# VIT_17s0000g07330 (RRM domain-containing protein), Vitis vinifera

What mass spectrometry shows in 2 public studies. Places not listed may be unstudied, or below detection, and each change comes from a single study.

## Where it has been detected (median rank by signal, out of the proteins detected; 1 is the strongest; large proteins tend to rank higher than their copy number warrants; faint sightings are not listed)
- leaf petiole (Vitis vinifera with Grapevine red blotch virus); no. 270 of 4000 (1 study)
- berry mesocarp; no. 200 of 1400 (1 study)
- leaf petiole; no. 360 of 3900 (1 study)
- leaf; no. 480 of 2900 (1 study)
- leaf (Vitis vinifera with Grapevine red blotch virus); no. 560 of 3000 (1 study)
- young leaf; no. 920 of 2400 (1 study)
- young leaf (Vitis vinifera with Grapevine red blotch virus); no. 940 of 2400 (1 study)

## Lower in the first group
- berry mesocarp of Niagara Rosada grapevine | veraison vs pre-veraison | 2.2-fold (n=3)
- berry mesocarp of Niagara Rosada grapevine | post-veraison vs pre-veraison | 2.4-fold (n=3)